Title: Chlorocebus sabaeus RARS2 (Arginyl-tRNA synthetase 2, mitochondrial)

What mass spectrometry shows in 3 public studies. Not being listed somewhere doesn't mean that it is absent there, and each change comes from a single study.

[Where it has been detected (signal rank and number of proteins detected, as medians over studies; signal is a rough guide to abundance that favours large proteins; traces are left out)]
Vero E6 cells: no. 2200 of 5100 (2 studies)
Vero E6 cells (Chlorocebus sabaeus with Severe acute respiratory syndrome coronavirus 2): no. 2400 of 5200 (2 studies)
COS-7 cells: no. 3000 of 7900 (1 study)